## Protein abundance in human MDA-MB-415 breast cancer cells (1 to 201 of 4033)

MDA-MB-415 is a human luminal-type breast cancer cell line, grown in DMEM with serum. This proteome comes from a small unenriched portion of digested cell lysate, set aside before phosphopeptide enrichment in a study of FGF receptor signalling. Which stimulation condition the portion came from is not stated.

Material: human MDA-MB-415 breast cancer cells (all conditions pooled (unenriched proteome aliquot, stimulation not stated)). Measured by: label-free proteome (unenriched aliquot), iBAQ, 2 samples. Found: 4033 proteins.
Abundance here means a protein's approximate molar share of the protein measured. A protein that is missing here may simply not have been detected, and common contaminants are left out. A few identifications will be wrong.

1. TUBB4B Tubulin beta-4B chain [P68371]  1.7%
2. GSTP1 Glutathione S-transferase P [P09211]  1.3%
3. GAPDH Glyceraldehyde-3-phosphate dehydrogenase [P04406]  1.1%
4. EEF1A1/EEF1A1P5 Elongation factor 1-alpha 1 [P68104]  1.1%
5. ENO1 Alpha-enolase [P06733]  1.1%
6. MIF Macrophage migration inhibitory factor [P14174]  1.1%
7. ACTB Actin, cytoplasmic 1 [P60709]  1.1%
8. NQO1 NAD(P)H dehydrogenase [quinone] 1 [P15559]  1%
9. PPIA Peptidyl-prolyl cis-trans isomerase A [P62937]  0.98%
10. PFN1 Profilin-1 [P07737]  0.97%
11. PRDX1 Peroxiredoxin-1 [Q06830]  0.92%
12. TUBA1B Tubulin alpha-1B chain [P68363]  0.89%
13. AGR2 Anterior gradient protein 2 homolog [O95994]  0.84%
14. LDHA L-lactate dehydrogenase A chain [P00338]  0.8%
15. PKM Pyruvate kinase PKM [P14618]  0.72%
16. HSP90AB1 Heat shock protein HSP 90-beta [P08238]  0.64%
17. HSPA1B/HSPA1A Heat shock 70 kDa protein 1B [P0DMV9]  0.63%
18. ATP5F1B ATP synthase F(1) complex subunit beta, mitochondrial [P06576]  0.63%
19. ALDOA Fructose-bisphosphate aldolase A [P04075]  0.59%
20. YWHAZ 14-3-3 protein zeta/delta [P63104]  0.56%
21. PPIB Peptidyl-prolyl cis-trans isomerase B [P23284]  0.54%
22. RAN GTP-binding nuclear protein Ran [P62826]  0.54%
23. RPS10 Small ribosomal subunit protein eS10 [P46783]  0.54%
24. MDH2 Malate dehydrogenase, mitochondrial [P40926]  0.51%
25. HSPA8 Heat shock cognate 71 kDa protein [P11142]  0.51%
26. TUBB Tubulin beta chain [P07437]  0.48%
27. SLC25A5 ADP/ATP translocase 2 [P05141]  0.45%
28. CALR Calreticulin [P27797]  0.44%
29. TXN Thioredoxin [P10599]  0.43%
30. RPL39P5/RPL39 Putative ribosomal protein eL39-like 5 [Q59GN2]  0.42%
31. EIF5A/EIF5AL1 Eukaryotic translation initiation factor 5A-1 [P63241]  0.41%
32. EEF1G Elongation factor 1-gamma [P26641]  0.4%
33. MYL6 Myosin light polypeptide 6 [P60660]  0.39%
34. PRDX3 Thioredoxin-dependent peroxide reductase, mitochondrial [P30048]  0.39%
35. PDIA3 Protein disulfide-isomerase A3 [P30101]  0.38%
36. NACA Nascent polypeptide-associated complex subunit alpha [Q13765]  0.38%
37. ARF1/ARF3 ADP-ribosylation factor 1 [P84077]  0.37%
38. GPI Glucose-6-phosphate isomerase [P06744]  0.37%
39. LDHB L-lactate dehydrogenase B chain [P07195]  0.36%
40. BLVRB Flavin reductase (NADPH) [P30043]  0.36%
41. HSPE1 10 kDa heat shock protein, mitochondrial [P61604]  0.36%
42. PGK1 Phosphoglycerate kinase 1 [P00558]  0.35%
43. HSPA5 Endoplasmic reticulum chaperone BiP [P11021]  0.35%
44. S100A6 Protein S100-A6 [P06703]  0.34%
45. CRABP2 Cellular retinoic acid-binding protein 2 [P29373]  0.34%
46. OAT Ornithine aminotransferase, mitochondrial [P04181]  0.34%
47. NME2 Nucleoside diphosphate kinase B [P22392]  0.32%
48. ATP5F1A ATP synthase F(1) complex subunit alpha, mitochondrial [P25705]  0.31%
49. RPS18 Small ribosomal subunit protein uS13 [P62269]  0.31%
50. RPL31 Large ribosomal subunit protein eL31 [P62899]  0.31%
51. HSPD1 60 kDa heat shock protein, mitochondrial [P10809]  0.31%
52. TKT Transketolase [P29401]  0.3%
53. EIF4A1 Eukaryotic initiation factor 4A-I [P60842]  0.3%
54. RPLP2 Large ribosomal subunit protein P2 [P05387]  0.29%
55. PRDX5 Peroxiredoxin-5, mitochondrial [P30044]  0.29%
56. P4HB Protein disulfide-isomerase [P07237]  0.29%
57. HMGB1/HMGB1P1 High mobility group protein B1 [P09429]  0.29%
58. SNRPE Small nuclear ribonucleoprotein E [P62304]  0.28%
59. CYCS Cytochrome c [P99999]  0.28%
60. RPL21 Large ribosomal subunit protein eL21 [P46778]  0.28%
61. CTSD Cathepsin D [P07339]  0.27%
62. RPL17 Large ribosomal subunit protein uL22 [P18621]  0.27%
63. HSP90B1 Endoplasmin [P14625]  0.27%
64. KRT19 Keratin, type I cytoskeletal 19 [P08727]  0.27%
65. ACTN4 Alpha-actinin-4 [O43707]  0.26%
66. HNRNPA2B1 Heterogeneous nuclear ribonucleoproteins A2/B1 [P22626]  0.26%
67. PPA1 Inorganic pyrophosphatase [Q15181]  0.26%
68. RPS25 Small ribosomal subunit protein eS25 [P62851]  0.26%
69. RPL22 Large ribosomal subunit protein eL22 [P35268]  0.25%
70. GDI2 Rab GDP dissociation inhibitor beta [P50395]  0.25%
71. HSPA9 Stress-70 protein, mitochondrial [P38646]  0.25%
72. G6PD Glucose-6-phosphate 1-dehydrogenase [P11413]  0.25%
73. KRT8 Keratin, type II cytoskeletal 8 [P05787]  0.24%
74. RPS8 Small ribosomal subunit protein eS8 [P62241]  0.24%
75. EEF2 Elongation factor 2 [P13639]  0.24%
76. UBA1 Ubiquitin-like modifier-activating enzyme 1 [P22314]  0.24%
77. TAGLN2 Transgelin-2 [P37802]  0.24%
78. CSTB Cystatin-B [P04080]  0.24%
79. PRDX6 Peroxiredoxin-6 [P30041]  0.23%
80. RBM3 RNA-binding protein 3 [P98179]  0.23%
81. SOD2 Superoxide dismutase [Mn], mitochondrial [P04179]  0.23%
82. NPM1 Nucleophosmin [P06748]  0.23%
83. GLO1 Lactoylglutathione lyase [Q04760]  0.23%
84. GSTM1 Glutathione S-transferase Mu 1 [P09488]  0.23%
85. RPS16 Small ribosomal subunit protein uS9 [P62249]  0.22%
86. RPS9 Small ribosomal subunit protein uS4 [P46781]  0.22%
87. RPSA Small ribosomal subunit protein uS2 [P08865]  0.22%
88. SNRPD1 Small nuclear ribonucleoprotein Sm D1 [P62314]  0.22%
89. PSME1 Proteasome activator complex subunit 1 [Q06323]  0.21%
90. DDX39B Spliceosome RNA helicase DDX39B [Q13838]  0.21%
91. HSD17B10 3-hydroxyacyl-CoA dehydrogenase type-2 [Q99714]  0.21%
92. RPS15A Small ribosomal subunit protein uS8 [P62244]  0.21%
93. RPL18A Large ribosomal subunit protein eL20 [Q02543]  0.21%
94. CPT1A Carnitine O-palmitoyltransferase 1, liver isoform [P50416]  0.21%
95. PDIA6 Protein disulfide-isomerase A6 [Q15084]  0.2%
96. GOT2 Aspartate aminotransferase, mitochondrial [P00505]  0.2%
97. RPS13 Small ribosomal subunit protein uS15 [P62277]  0.2%
98. PEBP1 Phosphatidylethanolamine-binding protein 1 [P30086]  0.2%
99. GANAB Neutral alpha-glucosidase AB [Q14697]  0.2%
100. CKB Creatine kinase B-type [P12277]  0.2%
101. VCP Transitional endoplasmic reticulum ATPase [P55072]  0.2%
102. RPL27 Large ribosomal subunit protein eL27 [P61353]  0.2%
103. SNRPD3 Small nuclear ribonucleoprotein Sm D3 [P62318]  0.19%
104. CFL1 Cofilin-1 [P23528]  0.19%
105. RPS7 Small ribosomal subunit protein eS7 [P62081]  0.19%
106. RPL14 Large ribosomal subunit protein eL14 [P50914]  0.19%
107. ATP5MG ATP synthase F(0) complex subunit g, mitochondrial [O75964]  0.19%
108. KRT18 Keratin, type I cytoskeletal 18 [P05783]  0.18%
109. RPS23 Small ribosomal subunit protein uS12 [P62266]  0.18%
110. PTGES3 Prostaglandin E synthase 3 [Q15185]  0.18%
111. VDAC1 Non-selective voltage-gated ion channel VDAC1 [P21796]  0.18%
112. RPS24 Small ribosomal subunit protein eS24 [P62847]  0.18%
113. PGAM1 Phosphoglycerate mutase 1 [P18669]  0.17%
114. EZR Ezrin [P15311]  0.17%
115. HSP90AA1 Heat shock protein HSP 90-alpha [P07900]  0.17%
116. RPL7 Large ribosomal subunit protein uL30 [P18124]  0.17%
117. MYL12A/MYL12B Myosin regulatory light chain 12A [P19105]  0.17%
118. VDAC2 Non-selective voltage-gated ion channel VDAC2 [P45880]  0.17%
119. FKBP1A Peptidyl-prolyl cis-trans isomerase FKBP1A [P62942]  0.17%
120. PGD 6-phosphogluconate dehydrogenase, decarboxylating [P52209]  0.17%
121. SERPINH1 Serpin H1 [P50454]  0.17%
122. REEP5 Receptor expression-enhancing protein 5 [Q00765]  0.16%
123. PSMB3 Proteasome subunit beta type-3 [P49720]  0.16%
124. TXNDC17 Thioredoxin domain-containing protein 17 [Q9BRA2]  0.16%
125. SET Protein SET [Q01105]  0.16%
126. OTUB1 Ubiquitin thioesterase OTUB1 [Q96FW1]  0.16%
127. HADH Hydroxyacyl-coenzyme A dehydrogenase, mitochondrial [Q16836]  0.16%
128. CCT4 T-complex protein 1 subunit delta [P50991]  0.16%
129. RPL4 Large ribosomal subunit protein uL4 [P36578]  0.16%
130. RPL6 Large ribosomal subunit protein eL6 [Q02878]  0.16%
131. CLIC1 Chloride intracellular channel protein 1 [O00299]  0.16%
132. RPL7A Large ribosomal subunit protein eL8 [P62424]  0.15%
133. DDT/DDTL D-dopachrome decarboxylase [P30046]  0.15%
134. TPT1 Translationally-controlled tumor protein [P13693]  0.15%
135. KRT7 Keratin, type II cytoskeletal 7 [P08729]  0.15%
136. GSTO1 Glutathione S-transferase omega-1 [P78417]  0.15%
137. HNRNPA1/HNRNPA1L2 Heterogeneous nuclear ribonucleoprotein A1 [P09651]  0.15%
138. CS Citrate synthase, mitochondrial [O75390]  0.15%
139. PSMA5 Proteasome subunit alpha type-5 [P28066]  0.15%
140. TUFM Elongation factor Tu, mitochondrial [P49411]  0.15%
141. RPS14 Small ribosomal subunit protein uS11 [P62263]  0.15%
142. RPL9 Large ribosomal subunit protein uL6 [P32969]  0.15%
143. ATP5PO ATP synthase peripheral stalk subunit OSCP, mitochondrial [P48047]  0.15%
144. RPL10A Large ribosomal subunit protein uL1 [P62906]  0.15%
145. PSMB2 Proteasome subunit beta type-2 [P49721]  0.15%
146. TPD52L1 Tumor protein D53 [Q16890]  0.14%
147. HNRNPD Heterogeneous nuclear ribonucleoprotein D0 [Q14103]  0.14%
148. ST13/ST13P5/ST13P4 Hsc70-interacting protein [P50502]  0.14%
149. YWHAE 14-3-3 protein epsilon [P62258]  0.14%
150. SLC3A2 Amino acid transporter heavy chain SLC3A2 [P08195]  0.14%
151. UBE2I SUMO-conjugating enzyme UBC9 [P63279]  0.14%
152. SRP14 Signal recognition particle 14 kDa protein [P37108]  0.14%
153. MYH9 Myosin-9 [P35579]  0.14%
154. PA2G4 Proliferation-associated protein 2G4 [Q9UQ80]  0.14%
155. RPS17 Small ribosomal subunit protein eS17 [P08708]  0.14%
156. CLTC Clathrin heavy chain 1 [Q00610]  0.14%
157. CCT3 T-complex protein 1 subunit gamma [P49368]  0.14%
158. SH3BGRL Adapter SH3BGRL [O75368]  0.14%
159. CRYM Ketimine reductase mu-crystallin [Q14894]  0.14%
160. SLC25A1 Tricarboxylate transport protein, mitochondrial [P53007]  0.14%
161. HNRNPAB Heterogeneous nuclear ribonucleoprotein A/B [Q99729]  0.13%
162. MT-CO2 Cytochrome c oxidase subunit 2 [P00403]  0.13%
163. TPM3 Tropomyosin alpha-3 chain [P06753]  0.13%
164. HNRNPC Heterogeneous nuclear ribonucleoproteins C1/C2 [P07910]  0.13%
165. H2AC14/H2AC12/H2AJ/… Histone H2A type 1-J [Q99878]  0.13%
166. PTBP1 Polypyrimidine tract-binding protein 1 [P26599]  0.13%
167. FAH Fumarylacetoacetase [P16930]  0.13%
168. ANP32B Acidic leucine-rich nuclear phosphoprotein 32 family member B [Q92688]  0.13%
169. CALM2 Calmodulin [E7EMB3]  0.13%
170. RPL15 Large ribosomal subunit protein eL15 [P61313]  0.13%
171. RPN1 Dolichyl-diphosphooligosaccharide--protein glycosyltransferase subunit 1 [P04843]  0.13%
172. HPGD 15-hydroxyprostaglandin dehydrogenase [NAD(+)] [P15428]  0.13%
173. RACK1 Small ribosomal subunit protein RACK1 [P63244]  0.13%
174. SLC25A3 Solute carrier family 25 member 3 [Q00325]  0.13%
175. PCNA Proliferating cell nuclear antigen [P12004]  0.13%
176. PSMA3 Proteasome subunit alpha type-3 [P25788]  0.13%
177. ABRACL Costars family protein ABRACL [Q9P1F3]  0.13%
178. SNRPG/SNRPGP15 Small nuclear ribonucleoprotein G [P62308]  0.12%
179. RPS28 Small ribosomal subunit protein eS28 [P62857]  0.12%
180. PNP Purine nucleoside phosphorylase [P00491]  0.12%
181. GSTM3 Glutathione S-transferase Mu 3 [P21266]  0.12%
182. UBE2N Ubiquitin-conjugating enzyme E2 N [P61088]  0.12%
183. TPI1 Triosephosphate isomerase [P60174]  0.12%
184. EEF1A2 Elongation factor 1-alpha 2 [Q05639]  0.12%
185. ATP5F1C ATP synthase F(1) complex subunit gamma, mitochondrial [P36542]  0.12%
186. HSPB1 Heat shock protein beta-1 [P04792]  0.12%
187. AHCY Adenosylhomocysteinase [P23526]  0.12%
188. RPLP0/RPLP0P6 Large ribosomal subunit protein uL10 [P05388]  0.12%
189. LRRC59 Leucine-rich repeat-containing protein 59 [Q96AG4]  0.12%
190. ECHS1 Enoyl-CoA hydratase, mitochondrial [P30084]  0.12%
191. CCT8 T-complex protein 1 subunit theta [P50990]  0.12%
192. SAR1A Small COPII coat GTPase SAR1A [Q9NR31]  0.12%
193. PHGDH D-3-phosphoglycerate dehydrogenase [O43175]  0.12%
194. H2BC13/H2BC14/H2BC15/… Histone H2B type 1-L [Q99880]  0.12%
195. LGALS3 Galectin-3 [P17931]  0.12%
196. CANX Calnexin [P27824]  0.12%
197. RPS3 Small ribosomal subunit protein uS3 [P23396]  0.11%
198. HSD17B4 Peroxisomal multifunctional enzyme type 2 [P51659]  0.11%
199. RPS4X/RPS4Y2 Small ribosomal subunit protein eS4, X isoform [P62701]  0.11%
200. RPL10/RPL10L Large ribosomal subunit protein uL16 [P27635]  0.11%
201. UQCRC2 Cytochrome b-c1 complex subunit 2, mitochondrial [P22695]  0.11%

The detoxification enzymes glutathione S-transferase P (GSTP1) and NQO1 rank among the most abundant proteins. AGR2, a secretory-pathway protein typical of luminal breast cancer, is also high.